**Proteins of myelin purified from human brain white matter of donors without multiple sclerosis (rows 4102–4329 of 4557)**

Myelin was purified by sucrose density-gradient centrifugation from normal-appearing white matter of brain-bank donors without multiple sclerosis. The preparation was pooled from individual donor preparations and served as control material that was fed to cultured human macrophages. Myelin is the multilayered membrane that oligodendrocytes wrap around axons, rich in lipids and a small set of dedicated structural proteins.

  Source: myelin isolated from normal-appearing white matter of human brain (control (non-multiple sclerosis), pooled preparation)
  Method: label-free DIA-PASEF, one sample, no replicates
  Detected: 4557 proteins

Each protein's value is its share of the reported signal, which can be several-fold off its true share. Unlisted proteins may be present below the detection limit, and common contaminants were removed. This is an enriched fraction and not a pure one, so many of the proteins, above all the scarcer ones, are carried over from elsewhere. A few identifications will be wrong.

4102. NUP155 (Nuclear pore complex protein Nup155); 19 ppm, usual location: nucleus and nuclear pore complex
4103. PCSK1 (Neuroendocrine convertase 1); 19 ppm, usual location: cytoplasmic vesicle and secretory vesicle
4104. TMED8 (Protein TMED8); 19 ppm
4105. EFEMP1 (EGF-containing fibulin-like extracellular matrix protein 1); 19 ppm, usual location: secreted and extracellular space
4106. ANKRD44 (Serine/threonine-protein phosphatase 6 regulatory ankyrin repeat subunit B); 19 ppm
4107. ARAF (Serine/threonine-protein kinase A-Raf); 19 ppm
4108. PARVA (Alpha-parvin); 19 ppm, usual location: cell junction and focal adhesion
4109. MICU1 (Calcium uptake protein 1, mitochondrial); 19 ppm, usual location: mitochondrion
4110. TNIK (TRAF2 and NCK-interacting protein kinase); 19 ppm, usual location: nucleus and cytoplasm
4111. TBCA (Tubulin-specific chaperone A); 19 ppm, usual location: cytoplasm and cytoskeleton
4112. SEPTIN6 (Septin-6); 19 ppm, usual location: cytoplasm and cytoskeleton
4113. RAF1 (RAF proto-oncogene serine/threonine-protein kinase); 19 ppm, usual location: cytoplasm and cell membrane
4114. DCAF8 (DDB1- and CUL4-associated factor 8); 19 ppm, usual location: nucleus and cytoplasm
4115. MTARC1 (Mitochondrial amidoxime-reducing component 1); 19 ppm, usual location: mitochondrion and membrane
4116. MPZL1 (Myelin protein zero-like protein 1); 19 ppm, usual location: membrane
4117. COL6A1 (Collagen alpha-1(VI) chain); 19 ppm, usual location: secreted and extracellular space
4118. DHODH (Dihydroorotate dehydrogenase (quinone), mitochondrial); 19 ppm, usual location: mitochondrion
4119. COG1 (Conserved oligomeric Golgi complex subunit 1); 19 ppm, usual location: Golgi
4120. PPP1R12A (Protein phosphatase 1 regulatory subunit 12A); 19 ppm, usual location: cytoplasm and cytoskeleton
4121. ATG5 (Autophagy protein 5); 19 ppm, usual location: cytoplasm and preautophagosomal structure membrane
4122. NDUFC1 (NADH dehydrogenase [ubiquinone] 1 subunit C1, mitochondrial); 18 ppm, usual location: mitochondrion
4123. GNG8 (Guanine nucleotide-binding protein G(I)/G(S)/G(O) subunit gamma-8); 18 ppm, usual location: cell membrane
4124. INPP5J (Phosphatidylinositol 4,5-bisphosphate 5-phosphatase A); 18 ppm, usual location: cytoplasm
4125. PIK3R2 (Phosphatidylinositol 3-kinase regulatory subunit beta); 18 ppm
4126. WARS2 (Tryptophan--tRNA ligase, mitochondrial); 18 ppm, usual location: mitochondrion
4127. IGF2R (Cation-independent mannose-6-phosphate receptor); 18 ppm, usual location: Golgi and endosome membrane
4128. RGL2 (Ral guanine nucleotide dissociation stimulator-like 2); 18 ppm
4129. NKIRAS1 (NF-kappa-B inhibitor-interacting Ras-like protein 1); 18 ppm, usual location: cytoplasm
4130. PEX16 (Peroxisomal membrane protein PEX16); 18 ppm, usual location: peroxisome
4131. FBXO41 (F-box only protein 41); 18 ppm
4132. RPL35 (Large ribosomal subunit protein uL29); 18 ppm, usual location: cytoplasm
4133. SRSF1 (Serine/arginine-rich splicing factor 1); 18 ppm, usual location: cytoplasm and nucleus
4134. TMEM143 (Transmembrane protein 143); 18 ppm, usual location: membrane
4135. COX17 (Cytochrome c oxidase copper chaperone); 18 ppm, usual location: mitochondrion and cytoplasm
4136. LRIG1 (Leucine-rich repeats and immunoglobulin-like domains protein 1); 18 ppm, usual location: cell membrane
4137. QSOX1 (Sulfhydryl oxidase 1); 18 ppm, usual location: Golgi and secreted
4138. USP30 (Ubiquitin carboxyl-terminal hydrolase 30); 18 ppm, usual location: mitochondrion
4139. BSDC1 (BSD domain-containing protein 1); 18 ppm
4140. SLC23A2 (Solute carrier family 23 member 2); 18 ppm, usual location: cell membrane
4141. PLXNB2 (Plexin-B2); 18 ppm, usual location: cell membrane
4142. FBXO22 (F-box only protein 22); 18 ppm, usual location: cytoplasm and nucleus
4143. CYSTM1 (Cysteine-rich and transmembrane domain-containing protein 1); 18 ppm, usual location: membrane
4144. BORCS8 (BLOC-1-related complex subunit 8); 18 ppm, usual location: lysosome
4145. GTF3C5 (General transcription factor 3C polypeptide 5); 18 ppm, usual location: nucleus
4146. HSPA14 (Heat shock 70 kDa protein 14); 18 ppm, usual location: cytoplasm and cytosol
4147. DGKI (Diacylglycerol kinase iota); 18 ppm, usual location: cell projection and axon
4148. CCDC30 (Coiled-coil domain-containing protein 30); 18 ppm
4149. LAMB2 (Laminin subunit beta-2); 18 ppm, usual location: secreted and extracellular space
4150. LSM8 (U6 snRNA-associated Sm-like protein LSm8); 18 ppm, usual location: nucleus
4151. CDK6 (Cyclin-dependent kinase 6); 18 ppm, usual location: cytoplasm and nucleus
4152. ISOC2 (Isochorismatase domain-containing protein 2); 18 ppm, usual location: cytoplasm and nucleus
4153. FARS2 (Phenylalanine--tRNA ligase, mitochondrial); 18 ppm, usual location: mitochondrion
4154. KANK4 (KN motif and ankyrin repeat domain-containing protein 4); 18 ppm, usual location: cytoplasm
4155. GFPT1 (Glutamine--fructose-6-phosphate aminotransferase [isomerizing] 1); 18 ppm
4156. PCBD2 (Pterin-4-alpha-carbinolamine dehydratase 2); 18 ppm
4157. LNPEP (Leucyl-cystinyl aminopeptidase); 18 ppm, usual location: cell membrane and secreted
4158. NEMF (Ribosome quality control complex subunit NEMF); 18 ppm, usual location: cytoplasm and cytosol
4159. ELMOD2 (ELMO domain-containing protein 2); 18 ppm
4160. FCHO2 (F-BAR domain only protein 2); 18 ppm, usual location: membrane and clathrin-coated pit
4161. TOMM34 (Mitochondrial import receptor subunit TOM34); 18 ppm, usual location: cytoplasm and mitochondrion
4162. PHYHD1 (Phytanoyl-CoA dioxygenase domain-containing protein 1); 18 ppm
4163. KCNH1 (Voltage-gated delayed rectifier potassium channel KCNH1); 18 ppm, usual location: cell membrane and nucleus
4164. ASNS (Asparagine synthetase [glutamine-hydrolyzing]); 18 ppm
4165. CORO2A (Coronin-2A); 18 ppm
4166. PRKCD (Protein kinase C delta type); 18 ppm, usual location: cytoplasm and perinuclear region
4167. MCF2L2 (Probable guanine nucleotide exchange factor MCF2L2); 18 ppm
4168. BCCIP (BRCA2 and CDKN1A-interacting protein); 18 ppm, usual location: nucleus and cytoplasm
4169. NRIP2 (Nuclear receptor-interacting protein 2); 18 ppm, usual location: nucleus
4170. PHPT1 (14 kDa phosphohistidine phosphatase); 18 ppm, usual location: cytoplasm
4171. HNRNPH2 (Heterogeneous nuclear ribonucleoprotein H2); 18 ppm, usual location: nucleus and nucleoplasm
4172. PVALB (Parvalbumin alpha); 18 ppm
4173. WDR45B (WD repeat domain phosphoinositide-interacting protein 3); 18 ppm, usual location: preautophagosomal structure and lysosome
4174. YOD1 (Ubiquitin thioesterase OTU1); 18 ppm, usual location: cytoplasm
4175. IQGAP2 (Ras GTPase-activating-like protein IQGAP2); 18 ppm
4176. ABCC4 (ATP-binding cassette sub-family C member 4); 18 ppm, usual location: basolateral cell membrane and apical cell membrane
4177. PLXDC2 (Plexin domain-containing protein 2); 18 ppm, usual location: membrane
4178. SNTB2 (Beta-2-syntrophin); 18 ppm, usual location: membrane and cytoplasmic vesicle
4179. STIM2 (Stromal interaction molecule 2); 18 ppm, usual location: endoplasmic reticulum
4180. ECSIT (Evolutionarily conserved signaling intermediate in Toll pathway, mitochondrial); 17 ppm, usual location: cytoplasm and nucleus
4181. MFN1 (Mitofusin-1); 17 ppm, usual location: mitochondrion and cytoplasm
4182. ARFGAP3 (ADP-ribosylation factor GTPase-activating protein 3); 17 ppm, usual location: cytoplasm and Golgi
4183. SLC12A4 (Solute carrier family 12 member 4); 17 ppm, usual location: cell membrane
4184. NGEF (Ephexin-1); 17 ppm, usual location: cytoplasm and membrane
4185. GMDS (GDP-mannose 4,6 dehydratase); 17 ppm
4186. ACTR3B (Actin-related protein 3B); 17 ppm, usual location: cytoplasm and cytoskeleton
4187. SLC35F3 (Solute carrier family 35 member F3); 17 ppm, usual location: membrane
4188. UBE2K (Ubiquitin-conjugating enzyme E2 K); 17 ppm, usual location: cytoplasm
4189. TUBGCP2 (Gamma-tubulin complex component 2); 17 ppm, usual location: cytoplasm and cytoskeleton
4190. MRPS9 (Small ribosomal subunit protein uS9m); 17 ppm, usual location: mitochondrion
4191. NECAB2 (N-terminal EF-hand calcium-binding protein 2); 17 ppm, usual location: cytoplasm and cell projection
4192. MRPS5 (Small ribosomal subunit protein uS5m); 17 ppm, usual location: mitochondrion
4193. THEMIS2 (Protein THEMIS2); 17 ppm, usual location: nucleus and cytoplasm
4194. MAP2K5 (Dual specificity mitogen-activated protein kinase kinase 5); 17 ppm
4195. BPGM (Bisphosphoglycerate mutase); 17 ppm
4196. IFFO1 (Non-homologous end joining factor IFFO1); 17 ppm, usual location: nucleus and nucleoplasm
4197. UBAP1 (Ubiquitin-associated protein 1); 17 ppm, usual location: cytoplasm and cytosol
4198. BBS7 (BBSome complex member BBS7); 17 ppm, usual location: cell projection and cilium membrane
4199. KCNC3 (Voltage-gated potassium channel KCNC3); 17 ppm, usual location: cell membrane and presynaptic cell membrane
4200. KGD4 (Alpha-ketoglutarate dehydrogenase component 4); 17 ppm, usual location: mitochondrion
4201. SPRED2 (Sprouty-related, EVH1 domain-containing protein 2); 17 ppm, usual location: cell membrane and cytoplasmic vesicle
4202. BACE1 (Beta-secretase 1); 17 ppm, usual location: cell membrane and Golgi
4203. CAMSAP2 (Calmodulin-regulated spectrin-associated protein 2); 17 ppm, usual location: cytoplasm and cytoskeleton
4204. IRAK1 (Interleukin-1 receptor-associated kinase 1); 17 ppm, usual location: cytoplasm and nucleus
4205. SSB (Lupus La protein); 17 ppm, usual location: nucleus
4206. COL18A1 (Collagen alpha-1(XVIII) chain); 17 ppm, usual location: secreted and extracellular space
4207. SHARPIN (Sharpin); 17 ppm, usual location: cytoplasm and cytosol
4208. FOCAD (Focadhesin); 17 ppm, usual location: cell junction and focal adhesion
4209. NCKAP5 (Nck-associated protein 5); 17 ppm
4210. GIGYF2 (GRB10-interacting GYF protein 2); 17 ppm
4211. HEATR6 (HEAT repeat-containing protein 6); 17 ppm
4212. PNP (Purine nucleoside phosphorylase); 17 ppm, usual location: cytoplasm
4213. RPS10 (Small ribosomal subunit protein eS10); 17 ppm, usual location: cytoplasm and nucleus
4214. TRMT11 (tRNA (guanine(10)-N(2))-methyltransferase TRMT11); 17 ppm, usual location: cytoplasm
4215. SOX10 (Transcription factor SOX-10); 17 ppm, usual location: cytoplasm and nucleus
4216. SLC6A11 (Sodium- and chloride-dependent GABA transporter 3); 17 ppm, usual location: cell membrane
4217. CRACDL (CRACD-like protein); 17 ppm
4218. PLOD3 (Multifunctional procollagen lysine hydroxylase and glycosyltransferase LH3); 16 ppm, usual location: rough endoplasmic reticulum and endoplasmic reticulum
4219. RGN (Regucalcin); 16 ppm, usual location: cytoplasm
4220. SNF8 (Vacuolar-sorting protein SNF8); 16 ppm, usual location: cytoplasm and endosome membrane
4221. CDH20 (Cadherin-20); 16 ppm, usual location: cell membrane
4222. LDB3 (LIM domain-binding protein 3); 16 ppm, usual location: cytoplasm and perinuclear region
4223. SNX11 (Sorting nexin-11); 16 ppm, usual location: cell membrane and endosome
4224. BBS9 (Protein PTHB1); 16 ppm, usual location: cytoplasm and cytoskeleton
4225. LGALSL (Galectin-related protein); 16 ppm
4226. RIC1 (Guanine nucleotide exchange factor subunit RIC1); 16 ppm, usual location: cytoplasm and cytosol
4227. UFD1 (Ubiquitin recognition factor in ER-associated degradation protein 1); 16 ppm, usual location: nucleus and cytoplasm
4228. TNS2 (Tensin-2); 16 ppm, usual location: cell junction and focal adhesion
4229. EFTUD2 (116 kDa U5 small nuclear ribonucleoprotein component); 16 ppm, usual location: nucleus
4230. DVL3 (Segment polarity protein dishevelled homolog DVL-3); 16 ppm, usual location: cytoplasm
4231. PITPNM2 (Membrane-associated phosphatidylinositol transfer protein 2); 16 ppm, usual location: endomembrane system
4232. MCAT (Malonyl-CoA-acyl carrier protein transacylase, mitochondrial); 16 ppm, usual location: mitochondrion
4233. STAMBPL1 (AMSH-like protease); 16 ppm
4234. FUBP1 (Far upstream element-binding protein 1); 16 ppm, usual location: nucleus
4235. RAI14 (Ankycorbin); 16 ppm, usual location: cytoplasm and cytoskeleton
4236. SORBS3 (Vinexin); 16 ppm, usual location: cell junction and cytoplasm
4237. RAD50 (DNA repair protein RAD50); 16 ppm, usual location: nucleus and chromosome
4238. HMBS (Porphobilinogen deaminase); 16 ppm, usual location: cytoplasm and cytosol
4239. SNX29 (Sorting nexin-29); 16 ppm
4240. SMIM13 (Small integral membrane protein 13); 16 ppm, usual location: membrane
4241. QTRT1 (Queuine tRNA-ribosyltransferase catalytic subunit 1); 16 ppm, usual location: cytoplasm and mitochondrion
4242. CAPS (Calcyphosin); 16 ppm, usual location: cytoplasm
4243. THTPA (Thiamine-triphosphatase); 16 ppm, usual location: cytoplasm
4244. APIP (Methylthioribulose-1-phosphate dehydratase); 16 ppm, usual location: cytoplasm
4245. SMC3 (Structural maintenance of chromosomes protein 3); 16 ppm, usual location: nucleus and chromosome
4246. APOB (Apolipoprotein B-100); 16 ppm, usual location: cytoplasm and secreted
4247. FRMD4A (FERM domain-containing protein 4A); 16 ppm, usual location: cytoplasm and cytoskeleton
4248. MYH11 (Myosin-11); 16 ppm, usual location: melanosome
4249. LRRC4B (Leucine-rich repeat-containing protein 4B); 16 ppm, usual location: membrane and presynaptic cell membrane
4250. SCLY (Selenocysteine lyase); 16 ppm, usual location: cytoplasm and cytosol
4251. NUCKS1 (Nuclear ubiquitous casein and cyclin-dependent kinase substrate 1); 16 ppm, usual location: nucleus and chromosome
4252. TMEFF2 (Tomoregulin-2); 16 ppm, usual location: membrane and secreted
4253. PCDH9 (Protocadherin-9); 16 ppm, usual location: cell membrane
4254. FAM124A (Protein FAM124A); 16 ppm
4255. IL6ST (Interleukin-6 receptor subunit beta); 16 ppm, usual location: cell membrane and secreted
4256. ADAM9 (Disintegrin and metalloproteinase domain-containing protein 9); 16 ppm, usual location: cell membrane and secreted
4257. C9orf72 (Guanine nucleotide exchange factor C9orf72); 16 ppm, usual location: cytoplasm and nucleus
4258. SEC61A2 (Protein transport protein Sec61 subunit alpha isoform 2); 16 ppm, usual location: endoplasmic reticulum
4259. JMJD7 (Bifunctional peptidase and (3S)-lysyl hydroxylase JMJD7); 16 ppm, usual location: nucleus and cytoplasm
4260. DHX29 (ATP-dependent RNA helicase DHX29); 16 ppm, usual location: cytoplasm
4261. GCAT (2-amino-3-ketobutyrate coenzyme A ligase, mitochondrial); 16 ppm, usual location: mitochondrion and nucleus
4262. MTHFD2L (Bifunctional methylenetetrahydrofolate dehydrogenase/cyclohydrolase 2, mitochondrial); 16 ppm, usual location: mitochondrion
4263. ULK1 (Serine/threonine-protein kinase ULK1); 16 ppm, usual location: cytoplasm and cytosol
4264. LMBR1 (Limb region 1 protein homolog); 15 ppm, usual location: membrane
4265. SANBR (SANT and BTB domain regulator of class switch recombination); 15 ppm
4266. UCK2 (Uridine-cytidine kinase 2); 15 ppm
4267. CYP27A1 (Sterol 26-hydroxylase, mitochondrial); 15 ppm, usual location: mitochondrion
4268. TGOLN2 (Trans-Golgi network integral membrane protein 2); 15 ppm, usual location: cell membrane and Golgi
4269. TANGO6 (Transport and Golgi organization protein 6 homolog); 15 ppm, usual location: membrane
4270. N4BP1 (NEDD4-binding protein 1); 15 ppm, usual location: cytoplasm and cytosol
4271. RDH13 (Retinol dehydrogenase 13); 15 ppm, usual location: mitochondrion
4272. PTS (6-pyruvoyl tetrahydrobiopterin synthase); 15 ppm
4273. PCDHGA3 (Protocadherin gamma-A3); 15 ppm, usual location: cell membrane
4274. MRPL45 (Large ribosomal subunit protein mL45); 15 ppm, usual location: mitochondrion
4275. RALY (RNA-binding protein Raly); 15 ppm, usual location: nucleus
4276. MRPS23 (Small ribosomal subunit protein mS23); 15 ppm, usual location: mitochondrion
4277. TRIM26 (Tripartite motif-containing protein 26); 15 ppm, usual location: cytoplasm and nucleus
4278. MRPL21 (Large ribosomal subunit protein bL21m); 15 ppm, usual location: mitochondrion
4279. SSPN (Sarcospan); 15 ppm, usual location: cell membrane and sarcolemma
4280. ATP9B (Probable phospholipid-transporting ATPase IIB); 15 ppm, usual location: Golgi
4281. MACROD2 (ADP-ribose glycohydrolase MACROD2); 15 ppm, usual location: nucleus
4282. CRTC2 (CREB-regulated transcription coactivator 2); 15 ppm, usual location: cytoplasm and nucleus
4283. MIA2 (Melanoma inhibitory activity protein 2); 15 ppm, usual location: endoplasmic reticulum
4284. FAM98C (Protein FAM98C); 15 ppm
4285. C4BPA (C4b-binding protein alpha chain); 15 ppm, usual location: secreted
4286. TELO2 (Telomere length regulation protein TEL2 homolog); 15 ppm, usual location: cytoplasm and membrane
4287. TDRKH (Tudor and KH domain-containing protein); 15 ppm, usual location: cytoplasm and mitochondrion
4288. PSPH (Phosphoserine phosphatase); 15 ppm, usual location: cytoplasm and cytosol
4289. GMPPA (Mannose-1-phosphate guanylyltransferase regulatory subunit alpha); 15 ppm, usual location: cytoplasm
4290. ADGRB3 (Adhesion G protein-coupled receptor B3); 15 ppm, usual location: cell membrane
4291. MRPL47 (Large ribosomal subunit protein uL29m); 15 ppm, usual location: mitochondrion
4292. MTIF3 (Translation initiation factor IF-3, mitochondrial); 15 ppm, usual location: mitochondrion
4293. DGKQ (Diacylglycerol kinase theta); 15 ppm, usual location: cytoplasm and cytosol
4294. AFG1L (AFG1-like ATPase); 15 ppm, usual location: mitochondrion
4295. UBL7 (Ubiquitin-like protein 7); 15 ppm
4296. EMC7 (Endoplasmic reticulum membrane protein complex subunit 7); 15 ppm, usual location: endoplasmic reticulum
4297. SHROOM4 (Protein Shroom4); 15 ppm, usual location: cytoplasm and cytoskeleton
4298. TMTC4 (Protein O-mannosyl-transferase TMTC4); 15 ppm, usual location: membrane and endoplasmic reticulum
4299. INPP4B (Inositol polyphosphate 4-phosphatase type II); 15 ppm
4300. TEX264 (Testis-expressed protein 264); 15 ppm, usual location: endoplasmic reticulum and cytoplasmic vesicle
4301. NUP54 (Nucleoporin p54); 15 ppm, usual location: nucleus and nuclear pore complex
4302. RPL36A (Large ribosomal subunit protein eL42); 15 ppm, usual location: cytoplasm
4303. ADAMTS4 (A disintegrin and metalloproteinase with thrombospondin motifs 4); 14 ppm, usual location: secreted and extracellular space
4304. ASCC2 (Activating signal cointegrator 1 complex subunit 2); 14 ppm, usual location: nucleus
4305. MRRF (Ribosome-recycling factor, mitochondrial); 14 ppm, usual location: mitochondrion
4306. NDUFAF5 (Arginine-hydroxylase NDUFAF5, mitochondrial); 14 ppm, usual location: mitochondrion
4307. FBXL8 (F-box/LRR-repeat protein 8); 14 ppm
4308. ANKRD16 (Ankyrin repeat domain-containing protein 16); 14 ppm, usual location: cytoplasm and nucleus
4309. WDR54 (WD repeat-containing protein 54); 14 ppm, usual location: vesicle and cytoplasm
4310. PHKA2 (Phosphorylase b kinase regulatory subunit alpha, liver isoform); 14 ppm, usual location: cell membrane
4311. ABCC1 (Multidrug resistance-associated protein 1); 14 ppm, usual location: cell membrane and basolateral cell membrane
4312. RNF31 (E3 ubiquitin-protein ligase RNF31); 14 ppm, usual location: cytoplasm
4313. TCF25 (Ribosome quality control complex subunit TCF25); 14 ppm, usual location: nucleus and cytoplasm
4314. TRIM32 (E3 ubiquitin-protein ligase TRIM32); 14 ppm, usual location: cytoplasm and mitochondrion
4315. GRAMD1A (Protein Aster-A); 14 ppm, usual location: endoplasmic reticulum and cell membrane
4316. ORM1 (Alpha-1-acid glycoprotein 1); 14 ppm, usual location: secreted
4317. FBXO21 (F-box only protein 21); 14 ppm
4318. ACBD6 (Acyl-CoA-binding domain-containing protein 6); 14 ppm, usual location: cytoplasm and nucleus
4319. MTRR (Methionine synthase reductase); 14 ppm, usual location: cytoplasm
4320. XIAP (E3 ubiquitin-protein ligase XIAP); 14 ppm, usual location: cytoplasm and nucleus
4321. BBS2 (BBSome complex member BBS2); 14 ppm, usual location: cell projection and cilium membrane
4322. SMCR8 (Guanine nucleotide exchange protein SMCR8); 14 ppm, usual location: cytoplasm and nucleus
4323. RMDN3 (Regulator of microtubule dynamics protein 3); 14 ppm, usual location: mitochondrion and cytoplasm
4324. FBLN1 (Fibulin-1); 14 ppm, usual location: secreted and extracellular space
4325. UCKL1 (Uridine-cytidine kinase-like 1); 14 ppm, usual location: cytoplasm and nucleus
4326. EMC4 (ER membrane protein complex subunit 4); 14 ppm, usual location: endoplasmic reticulum
4327. LAMP5 (Lysosome-associated membrane glycoprotein 5); 14 ppm, usual location: cell membrane and cytoplasmic vesicle
4328. RPL29 (Large ribosomal subunit protein eL29); 14 ppm, usual location: cytoplasm
4329. B3GAT3 (Galactosylgalactosylxylosylprotein 3-beta-glucuronosyltransferase 3); 14 ppm, usual location: Golgi